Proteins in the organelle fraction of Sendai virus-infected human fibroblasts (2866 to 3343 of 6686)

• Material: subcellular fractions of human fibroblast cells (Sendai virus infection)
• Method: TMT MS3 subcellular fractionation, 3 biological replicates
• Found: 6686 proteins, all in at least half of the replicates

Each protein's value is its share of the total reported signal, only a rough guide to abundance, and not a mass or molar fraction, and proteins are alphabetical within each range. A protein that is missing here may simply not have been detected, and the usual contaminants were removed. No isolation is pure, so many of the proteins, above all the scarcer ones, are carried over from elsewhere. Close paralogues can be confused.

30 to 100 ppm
• AAAS, Aladin
• ACTR10, Actin-related protein 10
• ADAM12, Disintegrin and metalloproteinase domain-containing protein 12
• ADAMTSL1, ADAMTS-like protein 1
• ADNP, Activity-dependent neuroprotector homeobox protein
• ADSL, Adenylosuccinate lyase
• AEBP1, Adipocyte enhancer-binding protein 1
• AGO3, Protein argonaute-3
• AGPAT3, 1-acyl-sn-glycerol-3-phosphate acyltransferase gamma
• AKT1, RAC-alpha serine/threonine-protein kinase
• ALDH16A1, Aldehyde dehydrogenase family 16 member A1
• ALDH1B1, Aldehyde dehydrogenase X, mitochondrial
• ALG11, GDP-Man:Man(3)GlcNAc(2)-PP-Dol alpha-1,2-mannosyltransferase
• ALPK2, Alpha-protein kinase 2
• ALYREF, THO complex subunit 4
• AMFR, E3 ubiquitin-protein ligase AMFR
• ANKMY2, Ankyrin repeat and MYND domain-containing protein 2
• ANKRD27, Ankyrin repeat domain-containing protein 27
• ANKRD50, Ankyrin repeat domain-containing protein 50
• AP4E1, AP-4 complex subunit epsilon-1
• AQR, RNA helicase aquarius
• ARFIP2, Arfaptin-2
• ARHGAP31, Rho GTPase-activating protein 31
• ARHGEF28, Rho guanine nucleotide exchange factor 28
• ARL1, ADP-ribosylation factor-like protein 1
• ARL2, ADP-ribosylation factor-like protein 2
• ARMC1, Armadillo repeat-containing protein 1
• ARMC10, Armadillo repeat-containing protein 10
• ARMC9, LisH domain-containing protein ARMC9
• ARRB1, Beta-arrestin-1
• ARSA, Arylsulfatase A
• ASPSCR1, Tether containing UBX domain for GLUT4
• ATG16L1, Autophagy-related protein 16-1
• ATM, Serine-protein kinase ATM
• ATP5ME, ATP synthase F(0) complex subunit e, mitochondrial
• ATP6AP2, Renin receptor
• ATP8B1, Phospholipid-transporting ATPase IC
• ATP9B, Probable phospholipid-transporting ATPase IIB
• B3GAT3, Galactosylgalactosylxylosylprotein 3-beta-glucuronosyltransferase 3
• B4GALT7, Beta-1,4-galactosyltransferase 7
• BAG5, BAG family molecular chaperone regulator 5
• BAG6, Large proline-rich protein BAG6
• BAX, Apoptosis regulator BAX
• BCKDHA, 2-oxoisovalerate dehydrogenase subunit alpha, mitochondrial
• BET1, BET1 homolog
• BIN1, Myc box-dependent-interacting protein 1
• BIN3, Bridging integrator 3
• BLMH, Bleomycin hydrolase
• BMS1, Ribosome biogenesis protein BMS1 homolog
• BOP1, Ribosome biogenesis protein BOP1
• BPHL, Serine hydrolase BPHL
• BPNT1, 3'(2'),5'-bisphosphate nucleotidase 1
• BRD4, Bromodomain-containing protein 4
• BRD9, Bromodomain-containing protein 9
• BYSL, Bystin
• CAP2, Adenylyl cyclase-associated protein 2
• CAPG, Macrophage-capping protein
• CARS2, Probable cysteine--tRNA ligase, mitochondrial
• CASP4, Caspase-4
• CC2D1B, Coiled-coil and C2 domain-containing protein 1B
• CCDC51, Mitochondrial potassium channel
• CCDC6, Coiled-coil domain-containing protein 6
• CCNB2, G2/mitotic-specific cyclin-B2
• CD274, Programmed cell death 1 ligand 1
• CD276, CD276 antigen
• CD47, Leukocyte surface antigen CD47
• CDC42EP1, Cdc42 effector protein 1
• CDK13, Cyclin-dependent kinase 13
• CDKN2AIP, CDKN2A-interacting protein
• CEP250, Centrosome-associated protein CEP250
• CEP41, Centrosomal protein of 41 kDa
• CEP44, Centrosomal protein of 44 kDa
• CEP89, Centrosomal protein of 89 kDa
• CEP97, Centrosomal protein of 97 kDa
• CERT1, Ceramide transfer protein
• CFL2, Cofilin-2
• CHAF1A, Chromatin assembly factor 1 subunit A
• CHCHD1, Small ribosomal subunit protein mS37
• CHERP, Calcium homeostasis endoplasmic reticulum protein
• CHMP2B, Charged multivesicular body protein 2b
• CHMP6, Charged multivesicular body protein 6
• CHPF2, Chondroitin sulfate glucuronyltransferase
• CHUK, Inhibitor of nuclear factor kappa-B kinase subunit alpha
• CISD2, CDGSH iron-sulfur domain-containing protein 2
• CLTA, Clathrin light chain A
• CNOT11, CCR4-NOT transcription complex subunit 11
• CNOT7, CCR4-NOT transcription complex subunit 7
• CNPY3, Protein canopy homolog 3
• CNPY4, Protein canopy homolog 4
• COL5A3, Collagen alpha-3(V) chain
• COL7A1, Collagen alpha-1(VII) chain
• COMMD8, COMM domain-containing protein 8
• COMMD9, COMM domain-containing protein 9
• COPS5, COP9 signalosome complex subunit 5
• CORO7, Coronin-7
• COX7C, Cytochrome c oxidase subunit 7C, mitochondrial
• CPNE1, Copine-1
• CPSF6, Cleavage and polyadenylation specificity factor subunit 6
• CRABP2, Cellular retinoic acid-binding protein 2
• CREB3L1, Cyclic AMP-responsive element-binding protein 3-like protein 1
• CREBBP, CREB-binding protein
• CRELD1, Protein disulfide isomerase CRELD1
• CRNKL1, Crooked neck-like protein 1
• CSNK1E, Casein kinase I isoform epsilon
• CSNK2B, Casein kinase II subunit beta
• CTNNBL1, Beta-catenin-like protein 1
• CXCL12, Stromal cell-derived factor 1
• DCN, Decorin
• DCP1A, mRNA-decapping enzyme 1A
• DDX28, Probable ATP-dependent RNA helicase DDX28
• DENND3, DENN domain-containing protein 3
• DHRS4, Dehydrogenase/reductase SDR family member 4
• DHTKD1, 2-oxoadipate dehydrogenase complex component E1
• DHX16, Pre-mRNA-splicing factor ATP-dependent RNA helicase DHX16
• DHX38, Pre-mRNA-splicing factor ATP-dependent RNA helicase PRP16
• DIP2A, Disco-interacting protein 2 homolog A
• DKC1, H/ACA ribonucleoprotein complex subunit DKC1
• DMXL1, DmX-like protein 1
• DNAAF5, Dynein axonemal assembly factor 5
• DNAJB6, DnaJ homolog subfamily B member 6
• DNAJC6, Auxilin
• DPP7, Dipeptidyl peptidase 2
• DPY19L1, Protein C-mannosyl-transferase DPY19L1
• DUT, Deoxyuridine 5'-triphosphate nucleotidohydrolase, mitochondrial
• DVL2, Segment polarity protein dishevelled homolog DVL-2
• DYNLL2, Dynein light chain 2, cytoplasmic
• ECSIT, Evolutionarily conserved signaling intermediate in Toll pathway, mitochondrial
• EDRF1, Erythroid differentiation-related factor 1
• EEF1E1, Eukaryotic translation elongation factor 1 epsilon-1
• ELP2, Elongator complex protein 2
• ENDOG, Endonuclease G, mitochondrial
• EP400, E1A-binding protein p400
• EPHB2, Ephrin type-B receptor 2
• EPS8L2, Epidermal growth factor receptor kinase substrate 8-like protein 2
• ERGIC2, Endoplasmic reticulum-Golgi intermediate compartment protein 2
• ERI3, ERI1 exoribonuclease 3
• EXOC6, Exocyst complex component 6
• FADS1, Acyl-CoA (8-3)-desaturase
• FAHD2A, Oxaloacetate tautomerase FAHD2A, mitochondrial
• FAM193A, Protein FAM193A
• FCGRT, IgG receptor FcRn large subunit p51
• FCHSD2, F-BAR and double SH3 domains protein 2
• FER, Tyrosine-protein kinase Fer
• FKBP14, Peptidyl-prolyl cis-trans isomerase FKBP14
• FSD1, Fibronectin type III and SPRY domain-containing protein 1
• FTO, Alpha-ketoglutarate-dependent dioxygenase FTO
• FUCA2, Plasma alpha-L-fucosidase
• FUS, RNA-binding protein FUS
• GAA, Lysosomal alpha-glucosidase
• GADD45GIP1, Large ribosomal subunit protein mL64
• GATD1, Glutamine amidotransferase-like class 1 domain-containing protein 1
• GCLM, Glutamate--cysteine ligase regulatory subunit
• GCSH, Glycine cleavage system H protein, mitochondrial
• GDAP2, Ganglioside-induced differentiation-associated protein 2
• GGCX, Vitamin K-dependent gamma-carboxylase
• GGNBP2, Gametogenetin-binding protein 2
• GLCE, D-glucuronyl C5-epimerase
• GLMN, Glomulin
• GM2A, Ganglioside GM2 activator
• GNAI3, Guanine nucleotide-binding protein G(i) subunit alpha-3
• GNL3L, Guanine nucleotide-binding protein-like 3-like protein
• GORAB, RAB6-interacting golgin
• GORASP2, Golgi reassembly-stacking protein 2
• GPAT4, Glycerol-3-phosphate acyltransferase 4
• GPHN, Gephyrin
• GPR107, Protein GPR107
• GPR108, Protein GPR108
• GPSM1, G-protein-signaling modulator 1
• GPT2, Alanine aminotransferase 2
• GRHPR, Glyoxylate reductase/hydroxypyruvate reductase
• GRWD1, Glutamate-rich WD repeat-containing protein 1
• GTF2F2, General transcription factor IIF subunit 2
• GTSE1, G2 and S phase-expressed protein 1
• HCCS, Holocytochrome c-type synthase
• HDAC2, Histone deacetylase 2
• HDHD5, Haloacid dehalogenase-like hydrolase domain-containing 5
• HLTF, Helicase-like transcription factor
• HMGB3, High mobility group protein B3
• HMOX1, Heme oxygenase 1
• HNRNPLL, Heterogeneous nuclear ribonucleoprotein L-like
• HPS5, BLOC-2 complex member HPS5
• HSBP1, Heat shock factor-binding protein 1
• HSPA6, Heat shock 70 kDa protein 6
• HYCC1, Hyccin
• IDUA, Alpha-L-iduronidase
• IFNGR1, Interferon gamma receptor 1
• IFT80, Intraflagellar transport protein 80 homolog
• IGBP1, Immunoglobulin-binding protein 1
• IGFBP3, Insulin-like growth factor-binding protein 3
• IGFBP6, Insulin-like growth factor-binding protein 6
• IKBKB, Inhibitor of nuclear factor kappa-B kinase subunit beta
• INSR, Insulin receptor
• ISG20, Interferon-stimulated gene 20 kDa protein
• ITFG1, T-cell immunomodulatory protein
• JPH2, Junctophilin-2
• KCNN2, Small conductance calcium-activated potassium channel protein 2
• KCTD5, BTB/POZ domain-containing protein KCTD5
• KGD4, Alpha-ketoglutarate dehydrogenase component 4
• KIAA2013, Uncharacterized protein KIAA2013
• KIF13A, Kinesin-like protein KIF13A
• KIF7, Kinesin-like protein KIF7
• KIFC3, Kinesin-like protein KIFC3
• KRR1, KRR1 small subunit processome component homolog
• LATS1, Serine/threonine-protein kinase LATS1
• LAYN, Layilin
• LEMD2, LEM domain-containing protein 2
• LMAN2L, VIP36-like protein
• LMBRD2, G-protein coupled receptor-associated protein LMBRD2
• LOX, Protein-lysine 6-oxidase
• LRBA, Lipopolysaccharide-responsive and beige-like anchor protein
• LRP10, Low-density lipoprotein receptor-related protein 10
• LRP8, Low-density lipoprotein receptor-related protein 8
• LRRC57, Leucine-rich repeat-containing protein 57
• LRRFIP2, Leucine-rich repeat flightless-interacting protein 2
• LUC7L, Putative RNA-binding protein Luc7-like 1
• LUC7L3, Luc7-like protein 3
• MAD1L1, Mitotic spindle assembly checkpoint protein MAD1
• MAGT1, Dolichyl-diphosphooligosaccharide--protein glycosyltransferase subunit MAGT1
• MAIP1, m-AAA protease-interacting protein 1, mitochondrial
• MAPK3, Mitogen-activated protein kinase 3
• MAPKAP1, Target of rapamycin complex 2 subunit MAPKAP1
• MAPKAPK2, MAP kinase-activated protein kinase 2
• MARCKSL1, MARCKS-related protein
• MARK3, MAP/microtubule affinity-regulating kinase 3
• MB21D2, Nucleotidyltransferase MB21D2
• MCMBP, Mini-chromosome maintenance complex-binding protein
• MCRIP1, Mapk-regulated corepressor-interacting protein 1
• MCUB, Calcium uniporter regulatory subunit MCUb, mitochondrial
• MEAK7, MTOR-associated protein MEAK7
• MFF, Mitochondrial fission factor
• MGAT5, Alpha-1,6-mannosylglycoprotein 6-beta-N-acetylglucosaminyltransferase A
• MGST1, Microsomal glutathione S-transferase 1
• MICALL2, MICAL-like protein 2
• MLH1, DNA mismatch repair protein Mlh1
• MMAB, Corrinoid adenosyltransferase MMAB
• MPST, 3-mercaptopyruvate sulfurtransferase
• MRPL14, Large ribosomal subunit protein uL14m
• MRPL19, Large ribosomal subunit protein bL19m
• MRPL40, Large ribosomal subunit protein mL40
• MRPL49, Large ribosomal subunit protein mL49
• MRPL51, Large ribosomal subunit protein mL51
• MRPS11, Small ribosomal subunit protein uS11m
• MRPS17, Small ribosomal subunit protein uS17m
• MRPS26, Small ribosomal subunit protein mS26
• MRPS6, Small ribosomal subunit protein bS6m
• MTA1, Metastasis-associated protein MTA1
• MTMR2, Phosphatidylinositol-3,5-bisphosphate 3-phosphatase MTMR2
• MTMR9, Myotubularin-related protein 9
• MTRES1, Mitochondrial transcription rescue factor 1
• MTX3, Metaxin-3
• MVB12A, Multivesicular body subunit 12A
• MX2, Interferon-induced GTP-binding protein Mx2
• MYL9, Myosin regulatory light polypeptide 9
• NAP1L4, Nucleosome assembly protein 1-like 4
• NCAPD3, Condensin-2 complex subunit D3
• NCOR1, Nuclear receptor corepressor 1
• NCS1, Neuronal calcium sensor 1
• NDE1, Nuclear distribution protein nudE homolog 1
• NDUFA5, NADH dehydrogenase [ubiquinone] 1 alpha subcomplex subunit 5
• NDUFAF4, NADH dehydrogenase [ubiquinone] 1 alpha subcomplex assembly factor 4
• NDUFB6, NADH dehydrogenase [ubiquinone] 1 beta subcomplex subunit 6
• NDUFC2, NADH dehydrogenase [ubiquinone] 1 subunit C2
• NDUFS5, NADH dehydrogenase [ubiquinone] iron-sulfur protein 5
• NEDD8, Ubiquitin-like protein NEDD8
• NEU1, Sialidase-1
• NFATC4, Nuclear factor of activated T-cells, cytoplasmic 4
• NFX1, Transcriptional repressor NF-X1
• NHSL3, NHS-like protein 3
• NIPSNAP2, Protein NipSnap homolog 2
• NKRF, NF-kappa-B-repressing factor
• NNMT, Nicotinamide N-methyltransferase
• NOC3L, Nucleolar complex protein 3 homolog
• NOL11, Nucleolar protein 11
• NOP2, 28S rRNA (cytosine(4447)-C(5))-methyltransferase
• NOSIP, Nitric oxide synthase-interacting protein
• NPHP3, Nephrocystin-3
• NR3C1, Glucocorticoid receptor
• NRBP1, Nuclear receptor-binding protein
• NUB1, NEDD8 ultimate buster 1
• NUDCD1, NudC domain-containing protein 1
• NUDT9, ADP-ribose pyrophosphatase, mitochondrial
• NUP50, Nuclear pore complex protein Nup50
• NUP62, Nuclear pore glycoprotein p62
• NUP85, Nuclear pore complex protein Nup85
• OBI1, ORC ubiquitin ligase 1
• OSBPL9, Oxysterol-binding protein-related protein 9
• OSMR, Oncostatin-M-specific receptor subunit beta
• PAK1, Serine/threonine-protein kinase PAK 1
• PALS1, Protein PALS1
• PANX1, Pannexin-1
• PAWR, PRKC apoptosis WT1 regulator protein
• PCYT1A, Choline-phosphate cytidylyltransferase A
• PDPK1, 3-phosphoinositide-dependent protein kinase 1
• PEX3, Peroxisomal biogenesis factor 3
• PGAM5, Serine/threonine-protein phosphatase PGAM5, mitochondrial
• PGK2, Phosphoglycerate kinase 2
• PGLS, 6-phosphogluconolactonase
• PHF3, PHD finger protein 3
• PIGK, GPI-anchor transamidase
• PIP4P2, Type 2 phosphatidylinositol 4,5-bisphosphate 4-phosphatase
• PKN1, Serine/threonine-protein kinase N1
• PLCD3, 1-phosphatidylinositol 4,5-bisphosphate phosphodiesterase delta-3
• PLD3, 5'-3' exonuclease PLD3
• PLEKHO2, Pleckstrin homology domain-containing family O member 2
• PLRG1, Pleiotropic regulator 1
• PMAIP1, Phorbol-12-myristate-13-acetate-induced protein 1
• PML, Protein PML
• POLDIP3, Polymerase delta-interacting protein 3
• POLR2E, DNA-directed RNA polymerases I, II, and III subunit RPABC1
• POMGNT1, Protein O-linked-mannose beta-1,2-N-acetylglucosaminyltransferase 1
• PPCS, Phosphopantothenate--cysteine ligase
• PPID, Peptidyl-prolyl cis-trans isomerase D
• PPIL4, Peptidyl-prolyl cis-trans isomerase-like 4
• PPP1R13L, RelA-associated inhibitor
• PPP2R2A, Serine/threonine-protein phosphatase 2A 55 kDa regulatory subunit B alpha isoform
• PPP4R1, Serine/threonine-protein phosphatase 4 regulatory subunit 1
• PPT2, Lysosomal thioesterase PPT2
• PRKAB1, 5'-AMP-activated protein kinase subunit beta-1
• PRKACB, cAMP-dependent protein kinase catalytic subunit beta
• PRKAR2B, cAMP-dependent protein kinase type II-beta regulatory subunit
• PRKD1, Serine/threonine-protein kinase D1
• PRMT5, Protein arginine N-methyltransferase 5
• PRPF31, U4/U6 small nuclear ribonucleoprotein Prp31
• PRPF40A, Pre-mRNA-processing factor 40 homolog A
• PRPS1, Ribose-phosphate pyrophosphokinase 1
• PRPSAP2, Phosphoribosyl pyrophosphate synthase-associated protein 2
• PSIP1, PC4 and SFRS1-interacting protein
• PSMB3, Proteasome subunit beta type-3
• PSMB7, Proteasome subunit beta type-7
• PSMD8, 26S proteasome non-ATPase regulatory subunit 8
• PSME3, Proteasome activator complex subunit 3
• PSME4, Proteasome activator complex subunit 4
• PTPRM, Receptor-type tyrosine-protein phosphatase mu
• PTPRS, Receptor-type tyrosine-protein phosphatase S
• PTTG1IP, Pituitary tumor-transforming gene 1 protein-interacting protein
• PYM1, Partner of Y14 and mago
• RAB11FIP1, Rab11 family-interacting protein 1
• RAB24, Ras-related protein Rab-24
• RAB30, Ras-related protein Rab-30
• RABEP1, Rab GTPase-binding effector protein 1
• RAD21, Double-strand-break repair protein rad21 homolog
• RAD23B, UV excision repair protein RAD23 homolog B
• RALGAPA1, Ral GTPase-activating protein subunit alpha-1
• RALGPS2, Ras-specific guanine nucleotide-releasing factor RalGPS2
• RBBP6, E3 ubiquitin-protein ligase RBBP6
• RBM14, RNA-binding protein 14
• RBM26, RNA-binding protein 26
• RBMS1, RNA-binding motif, single-stranded-interacting protein 1
• RC3H1, Roquin-1
• RFC1, Replication factor C subunit 1
• RFC2, Replication factor C subunit 2
• RFC5, Replication factor C subunit 5
• RIOK2, Serine/threonine-protein kinase RIO2
• RMDN2, Regulator of microtubule dynamics protein 2
• RNASET2, Ribonuclease T2
• RNMT, mRNA cap guanine-N(7) methyltransferase
• ROBO2, Roundabout homolog 2
• RPL37, Large ribosomal subunit protein eL37
• RRP1B, Ribosomal RNA processing protein 1 homolog B
• RSF1, Remodeling and spacing factor 1
• RTF1, RNA polymerase-associated protein RTF1 homolog
• RTN4IP1, NAD(P)H oxidoreductase RTN4IP1, mitochondrial
• RUFY3, Protein RUFY3
• SAFB2, Scaffold attachment factor B2
• SBNO1, Protein strawberry notch homolog 1
• SCO2, Protein SCO2 homolog, mitochondrial
• SEC14L1, SEC14-like protein 1
• SEC61B, Protein transport protein Sec61 subunit beta
• SEMA5A, Semaphorin-5A
• SEMA7A, Semaphorin-7A
• SERF2, Small EDRK-rich factor 2
• SERPINB7, Serpin B7
• SGCB, Beta-sarcoglycan
• SHCBP1, SHC SH2 domain-binding protein 1
• SHMT1, Serine hydroxymethyltransferase, cytosolic
• SIAE, Sialate O-acetylesterase
• SKA3, Spindle and kinetochore-associated protein 3
• SLC27A1, Long-chain fatty acid transport protein 1
• SLC38A1, Sodium-coupled neutral amino acid symporter 1
• SLC39A10, Zinc transporter ZIP10
• SLC8A1, Sodium/calcium exchanger 1
• SMAD2, Mothers against decapentaplegic homolog 2
• SMAP2, Stromal membrane-associated protein 2
• SMG9, Nonsense-mediated mRNA decay factor SMG9
• SMPD4, Sphingomyelin phosphodiesterase 4
• SNRPA1, U2 small nuclear ribonucleoprotein A'
• SNRPB, Small nuclear ribonucleoprotein-associated proteins B and B'
• SNRPD2, Small nuclear ribonucleoprotein Sm D2
• SNX13, Sorting nexin-13
• SNX19, Sorting nexin-19
• SNX30, Sorting nexin-30
• SORBS3, Vinexin
• SOS1, Son of sevenless homolog 1
• SPEN, Msx2-interacting protein
• SRC, Proto-oncogene tyrosine-protein kinase Src
• SRI, Sorcin
• SRSF2, Serine/arginine-rich splicing factor 2
• SSR4, Translocon-associated protein subunit delta
• ST3GAL1, CMP-N-acetylneuraminate-beta-galactosamide-alpha-2,3-sialyltransferase 1
• STK4, Serine/threonine-protein kinase 4
• STRN4, Striatin-4
• STX3, Syntaxin-3
• SURF4, Surfeit locus protein 4
• SYTL4, Synaptotagmin-like protein 4
• TACO1, Translational activator of cytochrome c oxidase 1
• TAF2, Transcription initiation factor TFIID subunit 2
• TAMM41, Phosphatidate cytidylyltransferase, mitochondrial
• TASOR, Protein TASOR
• TATDN1, Deoxyribonuclease TATDN1
• TBC1D10A, TBC1 domain family member 10A
• TBC1D2B, TBC1 domain family member 2B
• TBC1D9B, TBC1 domain family member 9B
• TBCC, Tubulin-specific chaperone C
• TELO2, Telomere length regulation protein TEL2 homolog
• TENT5A, Terminal nucleotidyltransferase 5A
• TFPI, Tissue factor pathway inhibitor
• TGFBR2, TGF-beta receptor type-2
• THEM6, Protein THEM6
• THOC1, THO complex subunit 1
• TIMM9, Mitochondrial import inner membrane translocase subunit Tim9
• TMA7, Translation machinery-associated protein 7
• TMEM109, Voltage-gated monoatomic cation channel TMEM109
• TNPO3, Transportin-3
• TOLLIP, Toll-interacting protein
• TOM1, Target of Myb1 membrane trafficking protein
• TOR1B, Torsin-1B
• TRAF2, TNF receptor-associated factor 2
• TRAPPC5, Trafficking protein particle complex subunit 5
• TRAPPC9, Trafficking protein particle complex subunit 9
• TRIM16, Tripartite motif-containing protein 16
• TRIM26, Tripartite motif-containing protein 26
• TRIT1, tRNA dimethylallyltransferase
• TRMT6, tRNA (adenine(58)-N(1))-methyltransferase non-catalytic subunit TRM6
• TRNT1, CCA tRNA nucleotidyltransferase 1, mitochondrial
• TSPO, Translocator protein
• TTC1, Tetratricopeptide repeat protein 1
• TTC4, Tetratricopeptide repeat protein 4
• TUBG1, Tubulin gamma-1 chain
• TUBGCP5, Gamma-tubulin complex component 5
• TUBGCP6, Gamma-tubulin complex component 6
• TWF2, Twinfilin-2
• TWSG1, Twisted gastrulation protein homolog 1
• TYK2, Non-receptor tyrosine-protein kinase TYK2
• U2AF2, Splicing factor U2AF 65 kDa subunit
• UBA52, Ubiquitin-ribosomal protein eL40 fusion protein
• UBE2K, Ubiquitin-conjugating enzyme E2 K
• UBE2M, NEDD8-conjugating enzyme Ubc12
• UBE3A, Ubiquitin-protein ligase E3A
• UBLCP1, Ubiquitin-like domain-containing CTD phosphatase 1
• UBQLN2, Ubiquilin-2
• UCHL5, Ubiquitin carboxyl-terminal hydrolase isozyme L5
• UEVLD, Ubiquitin-conjugating enzyme E2 variant 3
• UFSP2, Ufm1-specific protease 2
• USP4, Ubiquitin carboxyl-terminal hydrolase 4
• UTP4, U3 small nucleolar RNA-associated protein 4 homolog
• UXS1, UDP-glucuronic acid decarboxylase 1
• VEZT, Vezatin
• VPS36, Vacuolar protein-sorting-associated protein 36
• VPS37A, Vacuolar protein sorting-associated protein 37A
• VPS37B, Vacuolar protein sorting-associated protein 37B
• VTI1B, Vesicle transport through interaction with t-SNAREs homolog 1B
• WBP11, WW domain-binding protein 11
• WDR36, WD repeat-containing protein 36
• WDR43, WD repeat-containing protein 43
• WDR45B, WD repeat domain phosphoinositide-interacting protein 3
• WDR59, GATOR2 complex protein WDR59
• WDR7, WD repeat-containing protein 7
• WDR70, WD repeat-containing protein 70
• WDR75, WD repeat-containing protein 75
• WDR82, WD repeat-containing protein 82
• XPO4, Exportin-4
• XPO5, Exportin-5
• XPO7, Exportin-7
• YIPF5, Protein YIPF5
• ZC3H14, Zinc finger CCCH domain-containing protein 14
• ZCCHC24, Zinc finger CCHC domain-containing protein 24
• ZCCHC3, Zinc finger CCHC domain-containing protein 3
• ZPR1, Zinc finger protein ZPR1